== BT_4394, Beta-hexosaminidase, Bacteroides thetaiotaomicron ==

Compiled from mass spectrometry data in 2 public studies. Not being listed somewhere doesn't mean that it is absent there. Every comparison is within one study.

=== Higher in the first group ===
egg-white protein vs yeast protein as sole carbon source — Bacteroides thetaiotaomicron VPI-5482 cultures in minimal medium — 2.8x (n=4)
rokA (glucokinase) deletion vs wild type — whole cells of Bacteroides thetaiotaomicron VPI-5482 — 2.2x (n=5)
rokA deletion in ppGpp0 background vs ppGpp0 alone — whole cells of Bacteroides thetaiotaomicron VPI-5482 — 1.6x (n=6)